Cavia porcellus RPS3, KH type-2 domain-containing protein

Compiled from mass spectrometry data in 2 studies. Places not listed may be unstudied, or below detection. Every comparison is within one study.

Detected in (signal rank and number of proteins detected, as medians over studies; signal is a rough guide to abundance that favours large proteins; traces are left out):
• sclera: no. 140 of 6100 (1 study)
• choroid: no. 270 of 6700 (1 study)
• retina: no. 290 of 6600 (1 study)

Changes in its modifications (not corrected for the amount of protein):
• T221 phosphorylation (XP_003463421.1): left ventricle free wall of guinea pig hearts | aortic constriction plus isoproterenol heart failure vs sham control | 1.6x higher (n=4)